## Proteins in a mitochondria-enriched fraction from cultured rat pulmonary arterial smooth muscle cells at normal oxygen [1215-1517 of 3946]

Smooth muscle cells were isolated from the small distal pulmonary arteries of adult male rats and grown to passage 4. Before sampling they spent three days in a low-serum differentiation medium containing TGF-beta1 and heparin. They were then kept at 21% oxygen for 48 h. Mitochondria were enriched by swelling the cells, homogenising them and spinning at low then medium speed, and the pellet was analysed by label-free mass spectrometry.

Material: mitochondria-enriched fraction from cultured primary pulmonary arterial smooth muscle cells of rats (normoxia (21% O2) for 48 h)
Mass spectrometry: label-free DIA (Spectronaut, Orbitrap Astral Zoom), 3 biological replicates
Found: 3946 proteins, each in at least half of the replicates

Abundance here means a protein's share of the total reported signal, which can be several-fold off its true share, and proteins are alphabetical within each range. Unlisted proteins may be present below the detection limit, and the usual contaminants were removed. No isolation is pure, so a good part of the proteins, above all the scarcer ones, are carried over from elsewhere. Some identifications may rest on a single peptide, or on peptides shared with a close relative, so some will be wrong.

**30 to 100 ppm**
Abca3 (Phospholipid-transporting ATPase ABCA3) [A0A0G2K1Q8]: annotated in: endosome and multivesicular body membrane; Abcb7 (Iron-sulfur clusters transporter ABCB7, mitochondrial) [Q704E8]: annotated in: mitochondrion; Abhd6 (Monoacylglycerol lipase ABHD6) [Q5XI64]: annotated in: late endosome membrane and lysosome; Acox1 (Peroxisomal acyl-coenzyme A oxidase 1) [P07872]: annotated in: peroxisome; Adam10 (Disintegrin and metalloproteinase domain-containing protein 10) [Q10743]: annotated in: cell membrane and Golgi; Adam17 (Disintegrin and metalloproteinase domain-containing protein 17) [Q9Z1K9]: annotated in: membrane; Adk (Adenosine kinase) [Q64640]: annotated in: nucleus; Adrm1 (Proteasomal ubiquitin receptor ADRM1) [Q9JMB5]: annotated in: cytoplasm and nucleus; Aga (N(4)-(Beta-N-acetylglucosaminyl)-L-asparaginase) [P30919]: annotated in: lysosome; Agfg1 (Arf-GAP domain and FG repeat-containing protein 1) [Q4KLH5]: annotated in: nucleus and cytoplasmic vesicle; Agpat4 (1-acyl-sn-glycerol-3-phosphate acyltransferase delta) [Q924S1]: annotated in: endoplasmic reticulum; Agps (Alkyldihydroxyacetonephosphate synthase, peroxisomal) [Q9EQR2]: annotated in: peroxisome; Ak4 (Adenylate kinase 4, mitochondrial) [Q9WUS0]: annotated in: mitochondrion; Akr7a2 (Aflatoxin B1 aldehyde reductase member 2) [Q8CG45]: annotated in: mitochondrion and Golgi; Alcam (CD166 antigen) [O35112]: annotated in: cell membrane and cell projection; Amacr (Alpha-methylacyl-CoA racemase) [P70473]: annotated in: peroxisome and mitochondrion; Ankh (Mineralization regulator ANKH) [P58366]: annotated in: cell membrane; Anp32b (Acidic leucine-rich nuclear phosphoprotein 32 family member B) [Q9EST6]: annotated in: nucleus; Arf5 (ADP-ribosylation factor 5) [P84083]: annotated in: Golgi and cytoplasm; Arf6 (ADP-ribosylation factor 6) [P62332]: annotated in: cytoplasm and cytosol; Arfgef1 (Brefeldin A-inhibited guanine nucleotide-exchange protein 1) [D4A631]: annotated in: cytoplasm and perinuclear region; Arhgef1 (Rho guanine nucleotide exchange factor 1) [Q9Z1I6]: annotated in: cytoplasm and membrane; Arhgef2 (Rho guanine nucleotide exchange factor 2) [Q5FVC2]: annotated in: cytoplasm and cytoskeleton.
Arpc1a (Actin-related protein 2/3 complex subunit 1A) [Q99PD4]: annotated in: cytoplasm and cytoskeleton; Arsb (Arylsulfatase B) [P50430]: annotated in: lysosome and cell surface; Asl (Argininosuccinate lyase) [P20673]; Atp2c1 (Calcium-transporting ATPase type 2C member 1) [Q64566]: annotated in: Golgi; Atp6ap2 (Renin receptor) [Q6AXS4]: annotated in: endoplasmic reticulum and lysosome; Atp7a (Copper-transporting ATPase 1) [P70705]: annotated in: Golgi and cell membrane; Atxn10 (Ataxin-10) [Q9ER24]: annotated in: cytoplasm and perinuclear region; Bcl10 (B-cell lymphoma/leukemia 10) [Q9QYN5]: annotated in: cytoplasm and perinuclear region; Blvra (Biliverdin reductase A) [P46844]: annotated in: cytoplasm and cytosol; Cacna2d1 (Voltage-dependent calcium channel subunit alpha-2/delta-1) [P54290]: annotated in: membrane and cell membrane; Calhm2 (Calcium homeostasis modulator protein 2) [Q5RJQ8]: annotated in: cell membrane; Capg (Macrophage-capping protein) [Q6AYC4]: annotated in: nucleus and cytoplasm; Carhsp1 (Calcium-regulated heat stable protein 1) [Q9WU49]: annotated in: cytoplasm and p-body; Cask (Peripheral plasma membrane protein CASK) [Q62915]: annotated in: nucleus and cytoplasm; Casq1 (Calsequestrin-1) [P19633]: annotated in: endoplasmic reticulum and sarcoplasmic reticulum; Cbr1 (Carbonyl reductase [NADPH] 1) [P47727]: annotated in: cytoplasm; Ccdc51 (Mitochondrial potassium channel) [Q5PPN7]: annotated in: mitochondrion; Ccdc90b (Coiled-coil domain-containing protein 90B, mitochondrial) [Q4V897]: annotated in: mitochondrion; Chid1 (Chitinase domain-containing protein 1) [A0JPQ9]: annotated in: secreted and lysosome; Cit (Citron rho-interacting kinase) [E9PSL7]: annotated in: cytoplasm; Clpb (Mitochondrial disaggregase) [Q9WTT2]: annotated in: mitochondrion; Clta (Clathrin light chain A) [P08081]: annotated in: cytoplasmic vesicle membrane and membrane; Cltb (Clathrin light chain B) [P08082]: annotated in: cytoplasmic vesicle membrane and membrane.
Cmas (N-acylneuraminate cytidylyltransferase) [P69060]: annotated in: nucleus; Cmpk1 (UMP-CMP kinase) [Q4KM73]: annotated in: nucleus and cytoplasm; Col2a1 (Collagen alpha-1(II) chain) [P05539]: annotated in: secreted and extracellular space; Comp (Cartilage oligomeric matrix protein) [P35444]: annotated in: secreted and extracellular space; Cops3 (COP9 signalosome complex subunit 3) [Q68FW9]: annotated in: cytoplasm and nucleus; Cops4 (COP9 signalosome complex subunit 4) [Q68FS2]: annotated in: cytoplasm and nucleus; Coq9 (Ubiquinone biosynthesis protein COQ9, mitochondrial) [Q68FT1]: annotated in: mitochondrion; Coro1a (Coronin-1A) [Q91ZN1]: annotated in: cytoplasm and cytoskeleton; Cox6a2 (Cytochrome c oxidase subunit 6A2, mitochondrial) [P10817]: annotated in: mitochondrion; Cp (Ceruloplasmin) [P13635]: annotated in: secreted; Cpd (Carboxypeptidase D) [Q9JHW1]: annotated in: cell membrane and nucleus; Cpox (Oxygen-dependent coproporphyrinogen-III oxidase, mitochondrial) [Q3B7D0]: annotated in: mitochondrion; Creb1 (Cyclic AMP-responsive element-binding protein 1) [P15337]: annotated in: nucleus; Creld2 (Protein disulfide isomerase Creld2) [Q4G063]: annotated in: endoplasmic reticulum; Csde1 (Cold shock domain-containing protein E1) [P18395]: annotated in: cytoplasm and stress granule; Csnk2a1 (Casein kinase II subunit alpha) [P19139]: annotated in: nucleus; Cyb561a3 (Lysosomal membrane ascorbate-dependent ferrireductase CYB561A3) [Q5U2W7]: annotated in: late endosome membrane and lysosome; Cyb5b (Cytochrome b5 type B) [P04166]: annotated in: mitochondrion; Dapk3 (Death-associated protein kinase 3) [O88764]: annotated in: nucleus and pml body; Dbnl (Drebrin-like protein) [Q9JHL4]: annotated in: cytoplasm and cytoskeleton; Ddb1 (DNA damage-binding protein 1) [Q9ESW0]: annotated in: cytoplasm and nucleus; Ddx21 (Nucleolar RNA helicase 2) [Q3B8Q1]: annotated in: nucleus and nucleolus; Dkc1 (H/ACA ribonucleoprotein complex subunit DKC1) [P40615]: annotated in: nucleus and nucleolus.
Dmd (Dystrophin) [P11530]: annotated in: cell membrane and sarcolemma; Dnaja1 (DnaJ homolog subfamily A member 1) [P63036]: annotated in: membrane and cytoplasm; Dynll2 (Dynein light chain 2, cytoplasmic) [Q78P75]: annotated in: cytoplasm and cytoskeleton; Ece1 (Endothelin-converting enzyme 1) [P42893]: annotated in: cell membrane; Ecsit (Evolutionarily conserved signaling intermediate in Toll pathway, mitochondrial) [Q5XIC2]: annotated in: cytoplasm and nucleus; Edf1 (Endothelial differentiation-related factor 1) [P69736]: annotated in: cytoplasm and nucleus; Eif1a (Eukaryotic translation initiation factor 1A) [Q6VV72]: annotated in: cytoplasm; Eif2b1 (Translation initiation factor eIF2B subunit alpha) [Q64270]: annotated in: cytoplasm and cytosol; Eif3a (Eukaryotic translation initiation factor 3 subunit A) [Q1JU68]: annotated in: cytoplasm; Eif3d (Eukaryotic translation initiation factor 3 subunit D) [Q6AYK8]: annotated in: cytoplasm; Eif3g (Eukaryotic translation initiation factor 3 subunit G) [Q5RK09]: annotated in: cytoplasm and nucleus; Eif3j (Eukaryotic translation initiation factor 3 subunit J) [A0JPM9]: annotated in: cytoplasm; Eif4h (Eukaryotic translation initiation factor 4H) [Q5XI72]: annotated in: cytoplasm and perinuclear region; Emc10 (ER membrane protein complex subunit 10) [Q6AYH6]: annotated in: endoplasmic reticulum; Eml1 (Echinoderm microtubule-associated protein-like 1) [Q4V8C3]: annotated in: cytoplasm and perinuclear region; Eml2 (Echinoderm microtubule-associated protein-like 2) [Q6P6T4]: annotated in: cytoplasm and cytoskeleton; Enpep (Glutamyl aminopeptidase) [P50123]: annotated in: cell membrane; Epha6 (Ephrin type-A receptor 6) [P54758]: annotated in: membrane; Erap1 (Endoplasmic reticulum aminopeptidase 1) [Q9JJ22]: annotated in: endoplasmic reticulum; Ero1a (ERO1-like protein alpha) [Q8R4A1]: annotated in: endoplasmic reticulum and Golgi; Exoc2 (Exocyst complex component 2) [O54921]: annotated in: midbody and midbody ring; Exoc5 (Exocyst complex component 5) [P97878]: annotated in: cytoplasm and midbody; Exoc7 (Exocyst complex component 7) [O54922]: annotated in: cytoplasm and cytosol.
Fabp3 (Fatty acid-binding protein, heart) [P07483]: annotated in: cytoplasm; Fabp5 (Fatty acid-binding protein 5) [P55053]: annotated in: cytoplasm and nucleus; Fads2 (Acyl-CoA 6-desaturase) [Q9Z122]: annotated in: endoplasmic reticulum and microsome membrane; Fam210a (Protein FAM210A) [Q5XIJ4]: annotated in: membrane and mitochondrion; Fam98a (Protein FAM98A) [Q5FWT1]; Fdft1 (Squalene synthase) [Q02769]: annotated in: endoplasmic reticulum; Fdx1 (Adrenodoxin, mitochondrial) [P24483]: annotated in: mitochondrion; Fdxr (NADPH:adrenodoxin oxidoreductase, mitochondrial) [P56522]: annotated in: mitochondrion; Fkbp8 (Peptidyl-prolyl cis-trans isomerase FKBP8) [Q3B7U9]: annotated in: mitochondrion; Fscn1 (Fascin) [P85845]: annotated in: cytoplasm and cytosol; Ftl1 (Ferritin light chain 1) [P02793]: annotated in: cytoplasmic vesicle and autophagosome; Fubp1 (Far upstream element-binding protein 1) [Q32PX7]: annotated in: nucleus; Fzd2 (Frizzled-2) [Q08464]: annotated in: membrane and cell membrane; Gabarapl2 (Gamma-aminobutyric acid receptor-associated protein-like 2) [P60522]: annotated in: cytoplasmic vesicle and autophagosome; Galnt1 (Polypeptide N-acetylgalactosaminyltransferase 1) [Q10473]: annotated in: Golgi and secreted; Gcsh (Glycine cleavage system H protein, mitochondrial) [Q5I0P2]: annotated in: mitochondrion; Gda (Guanine deaminase) [Q9WTT6]; Gdi1 (Rab GDP dissociation inhibitor alpha) [P50398]: annotated in: cytoplasm and Golgi; Get1 (Guided entry of tail-anchored proteins factor 1) [Q6P6S5]: annotated in: endoplasmic reticulum; Gfpt1 (Glutamine--fructose-6-phosphate aminotransferase [isomerizing] 1) [P82808]; Glo1 (Lactoylglutathione lyase) [Q6P7Q4]; Gmpr (GMP reductase 1) [Q9Z244]; Golga7 (Golgin subfamily A member 7) [Q6AYQ1]: annotated in: Golgi.
Gorasp1 (Golgi reassembly-stacking protein 1) [O35254]: annotated in: Golgi; Gosr1 (Golgi SNAP receptor complex member 1) [Q62931]: annotated in: Golgi; Got1 (Aspartate aminotransferase, cytoplasmic) [P13221]: annotated in: cytoplasm; Gpd2 (Glycerol-3-phosphate dehydrogenase, mitochondrial) [P35571]: annotated in: mitochondrion; Gpr108 (Protein GPR108) [Q6P6V6]: annotated in: Golgi; Gpx1 (Glutathione peroxidase 1) [P04041]: annotated in: cytoplasm and mitochondrion; Gpx4 (Phospholipid hydroperoxide glutathione peroxidase) [P36970]: annotated in: nucleus and nucleolus; Gstk1 (Glutathione S-transferase kappa 1) [P24473]: annotated in: mitochondrion; Gsto1 (Glutathione S-transferase omega-1) [Q9Z339]: annotated in: cytoplasm and cytosol; Gulp1 (PTB domain-containing engulfment adapter protein 1) [Q5PQS4]: annotated in: cytoplasm; Gyg1 (Glycogenin-1) [O08730]: annotated in: cytoplasm and nucleus; Hagh (Hydroxyacylglutathione hydrolase, mitochondrial) [O35952]: annotated in: mitochondrion and cytoplasm; Hdgfl3 (Hepatoma-derived growth factor-related protein 3) [Q923W4]: annotated in: nucleus; Hibch (3-hydroxyisobutyryl-CoA hydrolase, mitochondrial) [Q5XIE6]: annotated in: mitochondrion; Hmga1 (High mobility group protein HMG-I/HMG-Y) [Q8K585]: annotated in: nucleus and chromosome; Hrg (Histidine-rich glycoprotein) [Q99PS8]: annotated in: secreted; Hsd17b7 (3-keto-steroid reductase/17-beta-hydroxysteroid dehydrogenase 7) [Q62904]: annotated in: endoplasmic reticulum; Hsd17b8 ((3R)-3-hydroxyacyl-CoA dehydrogenase) [Q6MGB5]: annotated in: mitochondrion; Hspb8 (Heat shock protein beta-8) [Q9EPX0]: annotated in: cytoplasm and nucleus; Htatip2 (Protein HTATIP2) [B0BNF8]; Htra1 (Serine protease HTRA1) [Q9QZK5]: annotated in: cell membrane and secreted; Igfbp5 (Insulin-like growth factor-binding protein 5) [P24594]: annotated in: secreted and cytoplasm; Imp4 (U3 small nucleolar ribonucleoprotein protein IMP4) [Q5PQR5]: annotated in: nucleus and nucleolus.
Impa1 (Inositol monophosphatase 1) [P97697]: annotated in: cytoplasm; Impact (Protein IMPACT) [Q5GFD9]: annotated in: cytoplasm; Irgm (Immunity-related GTPase family M protein) [Q6AYC2]: annotated in: Golgi and cell membrane; Kif2a (Kinesin-like protein KIF2A) [Q9WV63]: annotated in: cytoplasm and cytoskeleton; Lancl1 (Glutathione S-transferase LANCL1) [Q9QX69]: annotated in: cytoplasm and cell membrane; Lgals3bp (Galectin-3-binding protein) [O70513]: annotated in: secreted and extracellular space; Lmod1 (Leiomodin-1) [A0A0G2K0D3]: annotated in: cytoplasm and myofibril; Lrrc57 (Leucine-rich repeat-containing protein 57) [Q5FVI3]: annotated in: membrane; Lxn (Latexin) [Q64361]: annotated in: cytoplasm; Macf1 (Microtubule-actin cross-linking factor 1) [D3ZHV2]: annotated in: cytoplasm and cytoskeleton; Macrod1 (ADP-ribose glycohydrolase MACROD1) [Q8K4G6]: annotated in: nucleus; Man1b1 (Endoplasmic reticulum mannosyl-oligosaccharide 1,2-alpha-mannosidase) [B2GUY0]: annotated in: endoplasmic reticulum; Map1a (Microtubule-associated protein 1A) [P34926]: annotated in: cytoplasm and cytoskeleton; Map1s (Microtubule-associated protein 1S) [P0C5W1]: annotated in: nucleus and cytoplasm; Map2 (Microtubule-associated protein 2) [P15146]: annotated in: cytoplasm and cytoskeleton; Mapre3 (Microtubule-associated protein RP/EB family member 3) [Q5XIT1]: annotated in: cytoplasm and cytoskeleton; Marcksl1 (MARCKS-related protein) [Q9EPH2]: annotated in: cytoplasm and cytoskeleton; Mbnl1 (Muscleblind-like protein 1) [A0A8I6B1J2]: annotated in: nucleus and cytoplasm; Mcts1 (Malignant T-cell-amplified sequence 1) [Q4G009]: annotated in: cytoplasm; Me1 (NADP-dependent malic enzyme) [P13697]: annotated in: cytoplasm; Mfn1 (Mitofusin-1) [Q8R4Z9]: annotated in: mitochondrion; Mif (Macrophage migration inhibitory factor) [P30904]: annotated in: secreted and cytoplasm; Mmgt1 (ER membrane protein complex subunit 5) [B5DF51]: annotated in: endoplasmic reticulum and Golgi.
Mmp2 (72 kDa type IV collagenase) [P33436]: annotated in: secreted and extracellular space; Mrpl14 (Large ribosomal subunit protein uL14m) [Q7M0E7]: annotated in: mitochondrion; Mrpl2 (Large ribosomal subunit protein uL2m) [Q498T4]: annotated in: mitochondrion; Mrpl22 (Large ribosomal subunit protein uL22m) [P0C2C0]: annotated in: mitochondrion; Mrpl38 (Large ribosomal subunit protein mL38) [Q5PQN9]: annotated in: mitochondrion; Mrpl46 (Large ribosomal subunit protein mL46) [Q5RK00]: annotated in: mitochondrion; Mrps10 (Small ribosomal subunit protein uS10m) [Q7TQ82]: annotated in: mitochondrion; Mrps15 (Small ribosomal subunit protein uS15m) [Q5XI37]: annotated in: mitochondrion; Mrps26 (Small ribosomal subunit protein mS26) [Q9EPJ3]: annotated in: mitochondrion; Mt-atp8 (ATP synthase F(0) complex subunit 8) [P11608]: annotated in: mitochondrion; Mt-cyb (Cytochrome b) [P00159]: annotated in: mitochondrion; Mvp (Major vault protein) [Q62667]: annotated in: cytoplasm and nucleus; Myh8 (Myosin-8) [P04462]: annotated in: cytoplasm and myofibril; Myo5a (Unconventional myosin-Va) [Q9QYF3]; Naga (Alpha-N-acetylgalactosaminidase) [Q66H12]: annotated in: lysosome; Nceh1 (Neutral cholesterol ester hydrolase 1) [B2GV54]: annotated in: cell membrane and microsome; Ndufa11 (NADH dehydrogenase [ubiquinone] 1 alpha subcomplex subunit 11) [Q80W89]: annotated in: mitochondrion; Ndufaf3 (NADH dehydrogenase [ubiquinone] 1 alpha subcomplex assembly factor 3) [O08776]: annotated in: mitochondrion and nucleus; Nedd8 (Ubiquitin-like protein NEDD8) [Q71UE8]: annotated in: nucleus; Neu1 (Sialidase-1) [Q99PW3]: annotated in: lysosome and cell membrane; Nmt1 (Glycylpeptide N-tetradecanoyltransferase 1) [Q8K1Q0]: annotated in: cytoplasm and cytosol; Nop58 (Nucleolar protein 58) [Q9QZ86]: annotated in: nucleus and nucleolus; Nras (GTPase NRas) [Q04970]: annotated in: cell membrane and Golgi.
Nudt19 (Acyl-coenzyme A diphosphatase NUDT19) [Q6AYD9]: annotated in: peroxisome; Ostf1 (Osteoclast-stimulating factor 1) [Q6P686]: annotated in: cytoplasm; Otub1 (Ubiquitin thioesterase OTUB1) [B2RYG6]: annotated in: cytoplasm; P02761 (Major urinary protein): annotated in: cytoplasm and cytosol; Pacsin2 (Protein kinase C and casein kinase substrate in neurons 2 protein) [Q9QY17]: annotated in: cytoplasm and cytoskeleton; Pcmt1 (Protein-L-isoaspartate(D-aspartate) O-methyltransferase) [P22062]: annotated in: cytoplasm and cytosol; Pdap1 (28 kDa heat- and acid-stable phosphoprotein) [Q62785]; Pdk1 ([Pyruvate dehydrogenase (acetyl-transferring)] kinase isozyme 1, mitochondrial) [Q63065]: annotated in: mitochondrion; Pdk2 ([Pyruvate dehydrogenase (acetyl-transferring)] kinase isozyme 2, mitochondrial) [Q64536]: annotated in: mitochondrion; Pdp1 ([Pyruvate dehydrogenase [acetyl-transferring]]-phosphatase 1, mitochondrial) [O88483]: annotated in: mitochondrion; Pebp1 (Phosphatidylethanolamine-binding protein 1) [P31044]: annotated in: cytoplasm and membrane; Pex14 (Peroxisomal membrane protein PEX14) [Q642G4]: annotated in: peroxisome; Pgap1 (GPI inositol-deacylase) [Q765A7]: annotated in: endoplasmic reticulum; Pgm5 (Phosphoglucomutase-like protein 5) [D3ZVR9]: annotated in: cell junction and adherens junction; Pir (Pirin) [Q5M827]: annotated in: nucleus and cytoplasm; Plaa (Phospholipase A-2-activating protein) [P54319]: annotated in: nucleus and cytoplasm; Pln (Phospholamban) [P61016]: annotated in: endoplasmic reticulum and sarcoplasmic reticulum membrane; Ppme1 (Protein phosphatase methylesterase 1) [Q4FZT2]; Ppp1cc (Serine/threonine-protein phosphatase PP1-gamma catalytic subunit) [P63088]: annotated in: cytoplasm and nucleus; Ppp2r2a (Serine/threonine-protein phosphatase 2A 55 kDa regulatory subunit B alpha isoform) [P36876]; Ppp3ca (Protein phosphatase 3 catalytic subunit alpha) [P63329]: annotated in: cytoplasm and cell membrane; Ppt1 (Palmitoyl-protein thioesterase 1) [P45479]: annotated in: lysosome and secreted; Prepl (Prolyl endopeptidase-like) [Q5HZA6]: annotated in: cytoplasm and cytosol.
Prkca (Protein kinase C alpha type) [P05696]: annotated in: cytoplasm and cell membrane; Prkcd (Protein kinase C delta type) [P09215]: annotated in: cytoplasm and nucleus; Prps1 (Ribose-phosphate pyrophosphokinase 1) [P60892]; Psmb2 (Proteasome subunit beta type-2) [P40307]: annotated in: cytoplasm and nucleus; Psmc3 (26S proteasome regulatory subunit 6A) [Q63569]: annotated in: cytoplasm and nucleus; Psme1 (Proteasome activator complex subunit 1) [Q63797]; Psph (Phosphoserine phosphatase) [Q5M819]: annotated in: cytoplasm and cytosol; Ptgs1 (Prostaglandin G/H synthase 1) [Q63921]: annotated in: microsome membrane and endoplasmic reticulum; Ptpn11 (Tyrosine-protein phosphatase non-receptor type 11) [P41499]: annotated in: cytoplasm; Ptpn23 (Tyrosine-protein phosphatase non-receptor type 23) [O88902]: annotated in: nucleus and cytoplasm; Ptpn9 (Tyrosine-protein phosphatase non-receptor type 9) [Q641Z2]: annotated in: cytoplasm; Ptpra (Receptor-type tyrosine-protein phosphatase alpha) [Q03348]: annotated in: cell membrane and cell junction; Pyroxd2 (Pyridine nucleotide-disulfide oxidoreductase domain-containing protein 2) [Q68FT3]: annotated in: mitochondrion; Rab27a (Ras-related protein Rab-27A) [P23640]: annotated in: membrane and melanosome; Rab3d (GTP-binding protein Rab-3D) [Q63942]: annotated in: cell membrane; Rab3gap1 (Rab3 GTPase-activating protein catalytic subunit) [P69735]: annotated in: cytoplasm and endoplasmic reticulum; Rab4b (Ras-related protein Rab-4B) [P51146]: annotated in: cell membrane and early endosome membrane; Rab8b (Ras-related protein Rab-8B) [P70550]: annotated in: cell membrane and cytoplasmic vesicle; Rab9a (Ras-related protein Rab-9A) [Q99P75]: annotated in: cell membrane and endoplasmic reticulum; Rbm8a (RNA-binding protein 8A) [Q27W01]: annotated in: nucleus and cytoplasm; Rbmx (RNA-binding motif protein, X chromosome) [Q4V898]: annotated in: nucleus; Rhbdf1 (Inactive rhomboid protein 1) [Q499S9]: annotated in: endoplasmic reticulum and Golgi; Rhot2 (Mitochondrial Rho GTPase 2) [Q7TSA0]: annotated in: mitochondrion.
Rmdn3 (Regulator of microtubule dynamics protein 3) [Q66H15]: annotated in: mitochondrion and cytoplasm; Rnf13 (E3 ubiquitin-protein ligase RNF13) [Q66HG0]: annotated in: endoplasmic reticulum and late endosome membrane; Rock1 (Rho-associated protein kinase 1) [Q63644]: annotated in: cytoplasm and cytoskeleton; Rps28 (Small ribosomal subunit protein eS28) [P62859]: annotated in: cytoplasm and cytosol; Ryr2 (Ryanodine receptor 2) [B0LPN4]: annotated in: sarcoplasmic reticulum membrane; Sdcbp (Syntenin-1) [Q9JI92]: annotated in: cell junction and focal adhesion; Sel1l (Protein sel-1 homolog 1) [Q80Z70]: annotated in: endoplasmic reticulum; Sf3a2 (Splicing factor 3A subunit 2) [Q6AXT8]: annotated in: nucleus; Sft2d2 (Vesicle transport protein SFT2B) [Q4FZV2]: annotated in: membrane; Sh3glb1 (Endophilin-B1) [Q6AYE2]: annotated in: cytoplasm and Golgi; Slc12a9 (Solute carrier family 12 member 9) [Q66HR0]: annotated in: cell membrane and lysosome; Slc25a25 (Mitochondrial adenyl nucleotide antiporter SLC25A25) [Q8K3P6]: annotated in: mitochondrion; Slc25a42 (Mitochondrial coenzyme A transporter SLC25A42) [P0C546]: annotated in: mitochondrion; Slc25a51 (Mitochondrial nicotinamide adenine dinucleotide transporter SLC25A51) [Q52KK3]: annotated in: mitochondrion; Slc35a3 (UDP-N-acetylglucosamine transporter) [Q6AXR5]: annotated in: Golgi; Slc38a2 (Sodium-coupled neutral amino acid symporter 2) [Q9JHE5]: annotated in: cell membrane; Slc39a11 (Zinc transporter ZIP11) [Q6P6S2]: annotated in: cell membrane and nucleus; Slk (STE20-like serine/threonine-protein kinase) [O08815]: annotated in: cytoplasm; Snrnp200 (U5 small nuclear ribonucleoprotein 200 kDa helicase) [F1LNJ2]: annotated in: nucleus; Snrpb/Snrpn (Small nuclear ribonucleoprotein-associated protein B) [P17136]: annotated in: cytoplasm and cytosol; Snx17 (Sorting nexin-17) [Q6AYS6]: annotated in: cytoplasm and early endosome; Sorbs1 (Sorbin and SH3 domain-containing protein 1) [P84109]: annotated in: cell junction and adherens junction; Specc1l (Cytospin-A) [Q2KN99]: annotated in: cytoplasm and cytoskeleton.
Spg7 (Mitochondrial inner membrane m-AAA protease component paraplegin) [Q7TT47]: annotated in: mitochondrion; Spp1 (Osteopontin) [P08721]: annotated in: secreted; Sptlc1 (Serine palmitoyltransferase 1) [D4A2H2]: annotated in: endoplasmic reticulum; Sqle (Squalene monooxygenase) [P52020]: annotated in: microsome membrane and endoplasmic reticulum; Srd5a3 (Polyprenal reductase) [Q5RJM1]: annotated in: endoplasmic reticulum; Srsf5 (Serine/arginine-rich splicing factor 5) [Q09167]: annotated in: nucleus; Ssr3 (Translocon-associated protein subunit gamma) [Q08013]: annotated in: endoplasmic reticulum; Stk24 (Serine/threonine-protein kinase 24) [B0LT89]: annotated in: cytoplasm and nucleus; Strap (Serine-threonine kinase receptor-associated protein) [Q5XIG8]: annotated in: cytoplasm and nucleus; Strn3 (Striatin-3) [P58405]: annotated in: cytoplasm and membrane; Stx12 (Syntaxin-12) [G3V7P1]: annotated in: endosome membrane and Golgi; Stx8 (Syntaxin-8) [Q9Z2Q7]: annotated in: membrane; Stxbp1 (Syntaxin-binding protein 1) [P61765]: annotated in: cytoplasm and cytosol; Sumo2 (Small ubiquitin-related modifier 2) [P61959]: annotated in: nucleus and pml body; Supv3l1 (ATP-dependent RNA helicase SUPV3L1, mitochondrial) [Q5EBA1]: annotated in: nucleus and mitochondrion; Tap1 (Antigen peptide transporter 1) [P36370]: annotated in: endoplasmic reticulum; Tax1bp1 (Tax1-binding protein 1 homolog) [Q66HA4]: annotated in: cytoplasm and mitochondrion; Tbcel (Tubulin-specific chaperone cofactor E-like protein) [Q5PQJ7]: annotated in: cytoplasm and cytoskeleton; Tbrg4 (FAST kinase domain-containing protein 4) [Q5M9G9]: annotated in: mitochondrion; Tes (Testin) [Q2LAP6]: annotated in: cytoplasm and cell junction; Tgfb1i1 (Transforming growth factor beta-1-induced transcript 1 protein) [Q99PD6]: annotated in: cell junction and focal adhesion; Tgfb3 (Transforming growth factor beta-3 proprotein) [Q07258]: annotated in: secreted and extracellular space; Tm7sf3 (Transmembrane 7 superfamily member 3) [Q5FVF4]: annotated in: cell membrane.
Tm9sf1 (Transmembrane 9 superfamily member 1) [Q66HF2]: annotated in: lysosome and cytoplasmic vesicle; Tmbim6 (Bax inhibitor 1) [P55062]: annotated in: endoplasmic reticulum; Tmem165 (Putative divalent cation/proton antiporter TMEM165) [Q4V899]: annotated in: Golgi; Tmem231 (Transmembrane protein 231) [Q5FVM1]: annotated in: cell projection and cilium membrane; Tmod1 (Tropomodulin-1) [P70567]: annotated in: cytoplasm and cytoskeleton; Tomm40l (Mitochondrial import receptor subunit TOM40B) [A4F267]: annotated in: mitochondrion; Top1 (DNA topoisomerase 1) [Q9WUL0]: annotated in: nucleus and nucleolus; Tpd52l2 (Tumor protein D54) [Q6PCT3]; Tpp1 (Tripeptidyl-peptidase 1) [Q9EQV6]: annotated in: lysosome and melanosome; Tpp2 (Tripeptidyl-peptidase 2) [Q64560]: annotated in: cytoplasm and nucleus; Tpr (Nucleoprotein TPR) [F1MA98]: annotated in: nucleus and nuclear pore complex; Triqk (Triple QxxK/R motif-containing protein) [Q5EB66]: annotated in: endoplasmic reticulum; Ttgn1 (Trans-Golgi network integral membrane protein TGN38) [P19814]: annotated in: Golgi; Tubb2a (Tubulin beta-2A chain) [P85108]: annotated in: cytoplasm and cytoskeleton; Tubb3 (Tubulin beta-3 chain) [Q4QRB4]: annotated in: cytoplasm and cytoskeleton; Txnrd1 (Thioredoxin reductase 1, cytoplasmic) [O89049]: annotated in: cytoplasm; Txnrd2 (Thioredoxin reductase 2, mitochondrial) [Q9Z0J5]: annotated in: mitochondrion; Uba5 (Ubiquitin-like modifier-activating enzyme 5) [Q5M7A4]: annotated in: cytoplasm and nucleus; Ube2i (SUMO-conjugating enzyme UBC9) [P63281]: annotated in: nucleus and cytoplasm; Ubr4 (E3 ubiquitin-protein ligase UBR4) [Q2TL32]: annotated in: cytoplasm and cytoskeleton; Ufc1 (Ubiquitin-fold modifier-conjugating enzyme 1) [Q6BBI8]; Ufm1 (Ubiquitin-fold modifier 1) [Q5BJP3]: annotated in: nucleus and cytoplasm; Ufsp2 (Ufm1-specific protease 2) [Q5XIB4]: annotated in: endoplasmic reticulum and cytoplasm.
Vamp7 (Vesicle-associated membrane protein 7) [Q9JHW5]: annotated in: cytoplasmic vesicle and secretory vesicle membrane; Vma12 (Vacuolar ATPase assembly protein VMA12) [Q5BK13]: annotated in: cytoplasmic vesicle and copi-coated vesicle membrane; Vmp1 (Vacuole membrane protein 1) [Q91ZQ0]: annotated in: endoplasmic reticulum and cell membrane; Vps36 (Vacuolar protein-sorting-associated protein 36) [P0C0A2]: annotated in: cytoplasm and endosome.